**Secreted proteins in shake-flask culture filtrate of an industrial Aspergillus niger glucoamylase-producing strain**

Aspergillus niger O1 is an industrial strain bred to secrete large amounts of glucoamylase, which releases glucose from starch. The strain's alpha-glucosidases AgdA and AgdB can also join sugars back together into non-fermentable by-products such as panose and isomaltose, so they were deleted singly or together with CRISPR-Cas9. The parent or its knockout derivatives were grown in shake flasks on glucose, soybean flour and corn steep liquor. The cell-free, filtered broth was then digested with trypsin for protein identification.

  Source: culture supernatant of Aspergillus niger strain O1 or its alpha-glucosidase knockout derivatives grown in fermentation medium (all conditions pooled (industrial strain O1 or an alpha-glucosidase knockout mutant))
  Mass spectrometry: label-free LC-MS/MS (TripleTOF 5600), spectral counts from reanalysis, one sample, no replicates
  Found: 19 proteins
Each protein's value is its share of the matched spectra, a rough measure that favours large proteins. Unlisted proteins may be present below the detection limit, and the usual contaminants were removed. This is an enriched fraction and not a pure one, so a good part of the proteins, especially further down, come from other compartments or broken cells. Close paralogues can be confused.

| Rank | Id | Protein | Amount (ppm) |
| --- | --- | --- | --- |
| 1 | GLAA | Glucoamylase | 510000 |
| 2 | F1C3F8 | alpha-amylase | 130000 |
| 3 | amyA | Alpha-amylase | 65000 |
| 4 | aglB | Probable alpha-galactosidase B | 42000 |
| 5 | AnigIFM63604_005785 | Beta-mannosidase A | 23000 |
| 6 | An02g00190 | Carboxylesterase family protein | 19000 |
| 7 | EglA | Endoglucanase | 17000 |
| 8 | CAN33_0051320 | Catalase | 15000 |
| 9 | An04g01230 | 3-prime end of ExtraCellular Mutant protein | 15000 |
| 10 | An01g14730 | Isomerase YbhE | 13000 |
| 11 | CAN33_0045590 | tripeptidyl-peptidase II | 12000 |
| 12 | An14g02470 | tripeptidyl-peptidase II | 12000 |
| 13 | AnigIFM63604_010673 | 6-methylsalicylate decarboxylase | 12000 |
| 14 | lacA | Beta-galactosidase | 7700 |
| 15 | fts1 | Fructosyltransferase | 7700 |
| 16 | G5D7B5 | Alpha-galactosidase | 7700 |
| 17 | An10g00800 | Aldehyde dehydrogenase family protein | 5800 |
| 18 | An03g01290 | Endonuclease/exonuclease/phosphatase domain-containing protein | 5800 |
| 19 | AnigIFM63604_008505 | Carboxypeptidase | 5800 |

Glucoamylase far outranks every other protein, followed by two alpha-amylases. Behind these come other carbohydrate-active enzymes such as alpha-galactosidases, beta-mannosidase, endoglucanase, beta-galactosidase and fructosyltransferase, along with secreted proteases like tripeptidyl-peptidase and carboxypeptidase. The values are each protein's share of the spectral counts, not amounts. The list is short, and it pools the parent strain with its knockouts.